Title: Proteins of laser-microdissected submucosal edema from Salmonella-infected mouse cecum (1 to 294 of 2059)

Mice were pretreated with streptomycin to deplete the gut microbiota, which lets orally given Salmonella Typhimurium colonise the cecum and cause acute colitis. Three days after infection, the ceca were cryosectioned and stained, and the swollen, fluid-filled submucosal layer (the edema) was cut out by laser capture microdissection for proteomics. The submucosa lies between the epithelial mucosa and the outer smooth-muscle layers and is rich in extracellular matrix.

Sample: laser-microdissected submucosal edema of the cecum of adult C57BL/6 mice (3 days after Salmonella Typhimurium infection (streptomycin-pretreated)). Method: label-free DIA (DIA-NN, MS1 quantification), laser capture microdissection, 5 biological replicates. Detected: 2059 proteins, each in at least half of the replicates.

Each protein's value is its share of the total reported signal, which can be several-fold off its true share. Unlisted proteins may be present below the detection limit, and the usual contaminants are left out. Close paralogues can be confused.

rank	gene	description	abundance (%)	detected in
1	Fga	Fibrinogen alpha chain	8.7	5/5
2	Fgb	Fibrinogen beta chain	3.3	5/5
3	H4c1	Histone H4	2.9	5/5
4	Fgg	Fibrinogen gamma chain	2.9	5/5
5	Apoa1	Apolipoprotein A-I	2.6	5/5
6	Actg2/Acta1	Actin, gamma-enteric smooth muscle	1.6	5/5
7	Myl6	Myosin light polypeptide 6	1.4	5/5
8	Actg1	Actin, cytoplasmic 2	1.3	5/5
9	Hspa8	Heat shock cognate 71 kDa protein	1.3	5/5
10	H1-4	Histone H1.4	1.2	5/5
11	Krt8	Keratin, type II cytoskeletal 8	1.2	5/5
12	Dcn	Decorin	1	5/5
13	H1-2/H1-4/H1-3	Histone H1.2	0.94	5/5
14	Fn1	Fibronectin	0.88	5/5
15	Tubb4b/Tubb5/Tubb2a/…	Tubulin beta-4B chain	0.85	5/5
16	Atp5f1a	ATP synthase F(1) complex subunit alpha, mitochondrial	0.82	5/5
17	H3c1	Histone H3.1	0.81	5/5
18	Gapdh	Glyceraldehyde-3-phosphate dehydrogenase	0.78	5/5
19	Lum	Lumican	0.73	5/5
20	H2bc7/H2bc14/H2bc3/…	Histone H2B type 1-F/J/L	0.64	5/5
21	Rpl6	Large ribosomal subunit protein eL6	0.64	5/5
22	Tns1	Tensin-1	0.63	5/5
23	Vim	Vimentin	0.56	5/5
24	Tln1	Talin-1	0.53	5/5
25	Tagln	Transgelin	0.48	5/5
26	Col6a3	Collagen, type VI, alpha 3	0.45	5/5
27	Hspa5	Endoplasmic reticulum chaperone BiP	0.44	5/5
28	Cnn1	Calponin-1	0.43	5/5
29	Rpl22	Large ribosomal subunit protein eL22	0.43	5/5
30	Hsp90ab1	Heat shock protein HSP 90-beta	0.42	5/5
31	Myh11	Myosin-11	0.41	5/5
32	Eef1a1	Elongation factor 1-alpha 1	0.4	5/5
33	Serpina1b/Serpina1d	Alpha-1-antitrypsin 1-2	0.4	5/5
34	Des	Desmin	0.36	5/5
35	Isg15	Ubiquitin-like protein ISG15	0.35	5/5
36	Col6a1	Collagen alpha-1(VI) chain	0.33	5/5
37	Krt19	Keratin, type I cytoskeletal 19	0.32	5/5
38	Tpm2	Tropomyosin beta chain	0.3	5/5
39	Ptx3	Pentraxin-related protein PTX3	0.3	5/5
40	Col1a2	Collagen alpha-2(I) chain	0.3	5/5
41	Prdx4	Peroxiredoxin-4	0.28	5/5
42	Col1a1	Collagen alpha-1(I) chain	0.27	5/5
43	Rpl18	Large ribosomal subunit protein eL18	0.27	5/5
44	C3	Complement C3	0.27	5/5
45	Hsp90aa1/Hsp90ab1	Heat shock protein HSP 90-alpha	0.26	5/5
46	Prelp	Prolargin	0.26	5/5
47	Ahnak	AHNAK nucleoprotein (desmoyokin)	0.26	5/5
48	Calm1/Calm2/Calm3	Calmodulin-1	0.26	5/5
49	Aspn	Asporin	0.26	5/5
50	Col14a1	Collagen alpha-1(XIV) chain	0.24	5/5
51	Rplp2	Large ribosomal subunit protein P2	0.24	5/5
52	Anxa2	Annexin A2	0.24	5/5
53	Rpl11	Large ribosomal subunit protein uL5	0.23	5/5
54	Flna	Filamin-A	0.23	5/5
55	Itih1	Inter-alpha-trypsin inhibitor heavy chain H1	0.23	5/5
56	Myl9	Myosin regulatory light polypeptide 9	0.23	5/5
57	Arpc4	Actin-related protein 2/3 complex subunit 4	0.22	5/5
58	Rps16	Small ribosomal subunit protein uS9	0.22	5/5
59	Tpm1	Tropomyosin alpha-1 chain	0.21	5/5
60	Ywhaz	14-3-3 protein zeta/delta	0.21	5/5
61	Itih4	Inter alpha-trypsin inhibitor, heavy chain 4	0.21	5/5
62	H1-5	Histone H1.5	0.21	5/5
63	Atp1a1	Sodium/potassium-transporting ATPase subunit alpha-1	0.21	5/5
64	Ngp	Neutrophilic granule protein	0.21	5/5
65	Atp5f1b	ATP synthase F(1) complex catalytic subunit beta, mitochondrial	0.21	5/5
66	Dpt	Dermatopontin	0.2	5/5
67	Alb	Albumin	0.2	5/5
68	Fbn1	Fibrillin-1	0.19	5/5
69	Rpl12	Large ribosomal subunit protein uL11	0.19	5/5
70	Pzp	Pregnancy zone protein	0.19	5/5
71	Saa2	Serum amyloid A-2 protein	0.18	5/5
72	Ogn	Mimecan	0.18	5/5
73	Hbb-bs	Beta-globin	0.17	5/5
74	Itih2	Inter-alpha-trypsin inhibitor heavy chain H2	0.17	5/5
75	Rps14	Small ribosomal subunit protein uS11	0.17	5/5
76	Rps27a	Ubiquitin-ribosomal protein eS31 fusion protein	0.17	5/5
77	Rpl27a	Large ribosomal subunit protein uL15	0.17	5/5
78	Snrpd3	Small nuclear ribonucleoprotein Sm D3	0.17	5/5
79	Ywhae	14-3-3 protein epsilon	0.16	5/5
80	Itih3	Inter-alpha-trypsin inhibitor heavy chain H3	0.16	5/5
81	Myl12b	Myosin regulatory light chain 12B	0.16	5/5
82	Lmna	Prelamin-A/C	0.16	5/5
83	Gsn	Gelsolin	0.15	5/5
84	Hsp90b1	Endoplasmin	0.15	5/5
85	Iigp1	Interferon-inducible GTPase 1	0.15	5/5
86	Tgm2	Protein-glutamine gamma-glutamyltransferase 2	0.15	5/5
87	Vdac2	Non-selective voltage-gated ion channel VDAC2	0.15	5/5
88	Prdx1	Peroxiredoxin-1	0.14	5/5
89	Col6a2	Collagen alpha-2(VI) chain	0.14	5/5
90	Fcer1g	High affinity immunoglobulin epsilon receptor subunit gamma	0.14	5/5
91	Rpl23a	Large ribosomal subunit protein uL23	0.14	5/5
92	Hp	Haptoglobin	0.14	5/5
93	Cd44	CD44 antigen	0.14	5/5
94	Rpsa	Small ribosomal subunit protein uS2	0.14	5/5
95	Cox7c	Cytochrome c oxidase subunit 7C, mitochondrial	0.14	5/5
96	Rps15a	Small ribosomal subunit protein uS8	0.14	5/5
97	Rpl38	Large ribosomal subunit protein eL38	0.14	5/5
98	Lmnb1	Lamin-B1	0.14	5/5
99	Rpl7	Large ribosomal subunit protein uL30	0.13	5/5
100	Rrbp1	Ribosome-binding protein 1	0.13	5/5
101	Prdx2	Peroxiredoxin-2	0.13	5/5
102	Rps25	Small ribosomal subunit protein eS25	0.13	5/5
103	Tpm3/Tpm1/Tpm2	Tropomyosin alpha-3 chain	0.13	5/5
104	Rap1a/Rap1b	Ras-related protein Rap-1A	0.13	5/5
105	Gpx3	Glutathione peroxidase 3	0.13	5/5
106	Rab7a	Ras-related protein Rab-7a	0.13	5/5
107	Krt20	Keratin, type I cytoskeletal 20	0.13	5/5
108	S100a9	Protein S100-A9	0.12	5/5
109	Tapbp	Tapasin	0.12	5/5
110	Hspa2/Hspa8	Heat shock-related 70 kDa protein 2	0.12	5/5
111	Vtn	Vitronectin	0.12	5/5
112	Pkm	Pyruvate kinase PKM	0.12	5/5
113	Apoe	Apolipoprotein E	0.12	5/5
114	Igha	Immunoglobulin heavy constant alpha	0.12	5/5
115	Rpl27	Large ribosomal subunit protein eL27	0.12	5/5
116	B2m	Beta-2-microglobulin	0.11	5/5
117	Tuba1c	Tubulin alpha-1C chain	0.11	5/5
118	Rpl9	Large ribosomal subunit protein uL6	0.11	5/5
119	Hnrnpa2b1	Heterogeneous nuclear ribonucleoproteins A2/B1	0.11	5/5
120	Ighm	Immunoglobulin heavy constant mu	0.11	5/5
121	Atp5f1d	ATP synthase F(1) complex subunit delta, mitochondrial	0.11	5/5
122	Sqor	Sulfide:quinone oxidoreductase, mitochondrial	0.11	5/5
123	Tagln2	Transgelin-2	0.11	5/5
124	Fau	Ubiquitin-like FUBI-ribosomal protein eS30 fusion protein	0.11	5/5
125	Pdia3	Protein disulfide-isomerase A3	0.11	5/5
126	Rpl13	Large ribosomal subunit protein eL13	0.1	5/5
127	Postn	Periostin	0.1	5/5
128	Plec	Plectin	0.1	5/5
129	Lman1	Protein ERGIC-53	0.1	5/5
130	Hspa9	Stress-70 protein, mitochondrial	0.1	5/5
131	Rps3	Small ribosomal subunit protein uS3	0.1	5/5
132	Apoc1	Apolipoprotein C-I	0.1	5/5
133	Snd1	Staphylococcal nuclease domain-containing protein 1	0.1	5/5
134	S100a10	Protein S100-A10	0.1	5/5
135	Actr2	Actin-related protein 2	0.1	5/5
136	Cox6c	Cytochrome c oxidase subunit 6C	0.1	5/5
137	Tubb5	Tubulin beta-5 chain	0.099	5/5
138	Lgals4	Galectin-4	0.099	5/5
139	H1-1	Histone H1.1	0.098	5/5
140	Rps19	Small ribosomal subunit protein eS19	0.095	5/5
141	Rps6	Small ribosomal subunit protein eS6	0.095	5/5
142	Myh9	Myosin-9	0.094	5/5
143	Vdac1	Non-selective voltage-gated ion channel VDAC1	0.092	5/5
144	Serpina3k	Serine protease inhibitor A3K	0.09	5/5
145	Igtp	Immunity-related GTPase family M protein 3	0.089	5/5
146	Cyb5b	Cytochrome b5 type B	0.087	5/5
147	Rpl35	Large ribosomal subunit protein uL29	0.087	5/5
148	Vcl	Vinculin	0.085	5/5
149	H2ac4/H2ac6/H2ac7/…	Histone H2A type 1-B	0.084	4/5
150	Apoa4	Apolipoprotein A-IV	0.084	5/5
151	Psme1	Proteasome activator complex subunit 1	0.084	5/5
152	Cltc	Clathrin heavy chain 1	0.084	5/5
153	Cox6b1	Cytochrome c oxidase subunit 6B1	0.083	5/5
154	Pabpc1	Polyadenylate-binding protein 1	0.083	5/5
155	Try10	Trypsin 10	0.083	5/5
156	Arpc5	Actin-related protein 2/3 complex subunit 5	0.082	5/5
157	Pdia6	Protein disulfide-isomerase A6	0.081	5/5
158	Rab5c	Ras-related protein Rab-5C	0.081	5/5
159	Hrg	Histidine-rich glycoprotein	0.079	5/5
160	Rpl10a	Large ribosomal subunit protein uL1	0.078	5/5
161	Rpl14	Large ribosomal subunit protein eL14	0.078	5/5
162	Anxa5	Annexin A5	0.078	5/5
163	Eef1d	Elongation factor 1-delta	0.077	5/5
164	G3bp1	Ras GTPase-activating protein-binding protein 1	0.077	5/5
165	H1-0	Histone H1.0	0.077	5/5
166	Rack1	Small ribosomal subunit protein RACK1	0.075	5/5
167	Ncl	Nucleolin	0.075	5/5
168	Dpysl2	Dihydropyrimidinase-related protein 2	0.075	5/5
169	F13a1	Coagulation factor XIII A chain	0.075	5/5
170	Anxa1	Annexin A1	0.075	5/5
171	Plg	Plasminogen	0.074	5/5
172	Sptbn1	Spectrin beta chain, non-erythrocytic 1	0.074	5/5
173	Rps21	Small ribosomal subunit protein eS21	0.074	5/5
174	Rab11b	Ras-related protein Rab-11B	0.074	5/5
175	Sptan1	Spectrin alpha chain, non-erythrocytic 1	0.073	5/5
176	C1qb	Complement C1q subcomponent subunit B	0.073	5/5
177	Srsf3	Serine/arginine-rich splicing factor 3	0.073	5/5
178	Rpl13a	Large ribosomal subunit protein uL13	0.072	5/5
179	Rps12	Small ribosomal subunit protein eS12	0.072	5/5
180	Pdlim7	PDZ and LIM domain protein 7	0.072	5/5
181	Rps13	Small ribosomal subunit protein uS15	0.071	5/5
182	Calr	Calreticulin	0.071	5/5
183	Rps18	Small ribosomal subunit protein uS13	0.071	5/5
184	Rpl23	Large ribosomal subunit protein uL14	0.07	5/5
185	Rpl28	Large ribosomal subunit protein eL28	0.07	5/5
186	Bsg	Basigin	0.07	5/5
187	Bgn	Biglycan	0.069	5/5
188	Psap	Prosaposin	0.069	5/5
189	Acta1	Actin, alpha skeletal muscle	0.068	5/5
190	Col4a2	Collagen alpha-2(IV) chain	0.067	5/5
191	Rpl7a	Large ribosomal subunit protein eL8	0.067	5/5
192	Mtatp8	ATP synthase F(0) complex subunit 8	0.067	5/5
193	Myh14	Myosin-14	0.067	5/5
194	Hspg2	Basement membrane-specific heparan sulfate proteoglycan core protein	0.066	5/5
195	Macroh2a1	Core histone macro-H2A.1	0.065	5/5
196	Atp5mg	ATP synthase F(0) complex subunit g, mitochondrial	0.065	5/5
197	Serpinh1	Serpin H1	0.065	5/5
198	Atp5mf	ATP synthase F(0) complex subunit f, mitochondrial	0.065	5/5
199	Uqcrfs1	Cytochrome b-c1 complex subunit Rieske, mitochondrial	0.065	5/5
200	Cox4i1	Cytochrome c oxidase subunit 4 isoform 1, mitochondrial	0.065	5/5
201	Vil1	Villin-1	0.064	5/5
202	Eef1b	Elongation factor 1-beta	0.064	5/5
203	Arpc1b	Actin-related protein 2/3 complex subunit 1B	0.064	5/5
204	Arf4/Arf5	ADP-ribosylation factor 4	0.064	5/5
205	Txn	Thioredoxin	0.064	5/5
206	Ckap4	Cytoskeleton-associated protein 4	0.063	5/5
207	Ndufa4	Cytochrome c oxidase subunit NDUFA4	0.063	5/5
208	Ddost	Dolichyl-diphosphooligosaccharide--protein glycosyltransferase 48 kDa subunit	0.063	5/5
209	Rplp0	Large ribosomal subunit protein uL10	0.063	5/5
210	Mvp	Major vault protein	0.062	5/5
211	Pfn1	Profilin-1	0.061	5/5
212	Jup	Junction plakoglobin	0.061	5/5
213	Dsp	Desmoplakin	0.06	5/5
214	Eif4a1	Eukaryotic initiation factor 4A-I	0.06	5/5
215	Samhd1	Deoxynucleoside triphosphate triphosphohydrolase SAMHD1	0.06	5/5
216	Rtn4	Reticulon-4	0.06	5/5
217	Rpl30	Large ribosomal subunit protein eL30	0.06	5/5
218	Ecm1	Extracellular matrix protein 1	0.058	5/5
219	Hspe1	10 kDa heat shock protein, mitochondrial	0.058	5/5
220	Mtco2	Cytochrome c oxidase subunit 2	0.058	5/5
221	H2-D1	H-2 class I histocompatibility antigen, D-B alpha chain	0.057	5/5
222	Cd74	H-2 class II histocompatibility antigen gamma chain	0.057	5/5
223	Cald1	Caldesmon 1	0.057	5/5
224	Sub1	Activated RNA polymerase II transcriptional coactivator p15	0.057	5/5
225	Elavl1	ELAV-like protein 1	0.057	5/5
226	Ighg3	Immunoglobulin heavy constant gamma 3	0.056	5/5
227	Naca	Nascent polypeptide-associated complex subunit alpha, muscle-specific form	0.056	5/5
228	Mpo	Myeloperoxidase	0.056	5/5
229	Psmb4	Proteasome subunit beta type-4	0.055	5/5
230	Lamp1	Lysosome-associated membrane glycoprotein 1	0.055	5/5
231	Lamc1	Laminin subunit gamma-1	0.055	5/5
232	Atp5me	ATP synthase F(0) complex subunit e, mitochondrial	0.055	5/5
233	Rpl26	Large ribosomal subunit protein uL24	0.055	5/5
234	Sfxn3	Sideroflexin-3	0.055	5/5
235	H2-Ab1	H-2 class II histocompatibility antigen, A beta chain	0.055	5/5
236	Atp5pd	ATP synthase peripheral stalk subunit d, mitochondrial	0.054	5/5
237	Cdh1	Cadherin-1	0.054	5/5
238	Prg2	Bone marrow proteoglycan	0.054	5/5
239	Rps23	Small ribosomal subunit protein uS12	0.054	5/5
240	Itgb1	Integrin beta-1	0.053	5/5
241	Tkt	Transketolase	0.053	5/5
242	Rps9	Small ribosomal subunit protein uS4	0.053	5/5
243	Fus	RNA-binding protein FUS	0.052	5/5
244	Rps2	Small ribosomal subunit protein uS5	0.052	5/5
245	Pdhb	Pyruvate dehydrogenase E1 component subunit beta, mitochondrial	0.052	5/5
246	Ehd4	EH domain-containing protein 4	0.052	5/5
247	Ddx5	Probable ATP-dependent RNA helicase DDX5	0.052	5/5
248	Psmb10	Proteasome subunit beta type-10	0.051	5/5
249	Gnb1/Gnb2	Guanine nucleotide-binding protein G(I)/G(S)/G(T) subunit beta-1	0.051	5/5
250	Hnrnpm	Heterogeneous nuclear ribonucleoprotein M	0.051	5/5
251	Psma6	Proteasome subunit alpha type-6	0.051	5/5
252	Ldha	L-lactate dehydrogenase A chain	0.051	5/5
253	Stat1	Signal transducer and activator of transcription 1	0.051	5/5
254	Ywhag	14-3-3 protein gamma	0.051	5/5
255	Lamb2	Laminin subunit beta-2	0.051	5/5
256	Rpl24	Large ribosomal subunit protein eL24	0.051	5/5
257	Atp5f1c	ATP synthase F(1) complex subunit gamma, mitochondrial	0.051	5/5
258	Ogdh	2-oxoglutarate dehydrogenase complex component E1	0.051	5/5
259	Ckb	Creatine kinase B-type	0.05	5/5
260	Khsrp	Far upstream element-binding protein 2	0.05	5/5
261	Ighg2c	Immunoglobulin heavy constant gamma 2C	0.05	5/5
262	Rbm14	RNA-binding protein 14	0.05	5/5
263	Uqcrc1	Cytochrome b-c1 complex subunit 1, mitochondrial	0.05	5/5
264	Eef1g	Elongation factor 1-gamma	0.05	5/5
265	Capzb	F-actin-capping protein subunit beta	0.049	5/5
266	Arpc3	Actin-related protein 2/3 complex subunit 3	0.049	5/5
267	Vdac3	Non-selective voltage-gated ion channel VDAC3	0.049	5/5
268	Wdr1	WD repeat-containing protein 1	0.049	5/5
269	Hspd1	60 kDa heat shock protein, mitochondrial	0.049	5/5
270	Kpnb1	Importin subunit beta-1	0.049	5/5
271	Slc25a4/Slc25a5	ADP/ATP translocase 1	0.049	5/5
272	Epx	Eosinophil peroxidase	0.049	5/5
273	Hnrnpa3	Heterogeneous nuclear ribonucleoprotein A3	0.048	5/5
274	Igkc	Immunoglobulin kappa constant	0.048	5/5
275	Hba-a1	Alpha globin 1	0.048	5/5
276	Mylk	Myosin light chain kinase, smooth muscle	0.048	5/5
277	Hnrnpu	Heterogeneous nuclear ribonucleoprotein U	0.048	5/5
278	Flnb	Filamin-B	0.048	5/5
279	Cfh	Complement factor H	0.048	5/5
280	Hadha	Trifunctional enzyme subunit alpha, mitochondrial	0.048	5/5
281	Sfpq	Splicing factor, proline- and glutamine-rich	0.047	5/5
282	Emilin1	EMILIN-1	0.047	5/5
283	Rpl21	Large ribosomal subunit protein eL21	0.047	5/5
284	Atp5po	ATP synthase peripheral stalk subunit OSCP, mitochondrial	0.047	5/5
285	Aldoa	Fructose-bisphosphate aldolase A	0.047	5/5
286	Rps4x	Small ribosomal subunit protein eS4	0.046	5/5
287	Pdlim3	PDZ and LIM domain protein 3	0.045	5/5
288	Tspan8	Tetraspanin-8	0.045	5/5
289	Dlat	Dihydrolipoyllysine-residue acetyltransferase component of pyruvate dehydrogenase complex, mitochondrial	0.045	5/5
290	Clu	Clusterin	0.045	5/5
291	Phb1	Prohibitin 1	0.045	5/5
292	Ctsd	Cathepsin D	0.044	5/5
293	Ddx39a/Ddx39b	ATP-dependent RNA helicase DDX39A	0.044	5/5
294	Cct8	T-complex protein 1 subunit theta	0.044	5/5

Fibrinogen alpha, beta and gamma chains, apolipoprotein A-I, alpha-1-antitrypsin and complement C3 rank high, consistent with plasma proteins leaking into the inflamed tissue and the provisional fibrin-fibronectin matrix of the edema. Core and linker histones are among the most abundant entries, and matrix proteins such as decorin, lumican, fibronectin, prolargin, asporin and collagens I, VI and XIV are prominent. Smooth-muscle proteins (enteric actin, myosin-11, desmin, calponin-1, transgelin) and epithelial keratins 8 and 19 suggest that adjacent muscle and mucosa were partly captured along with the edema.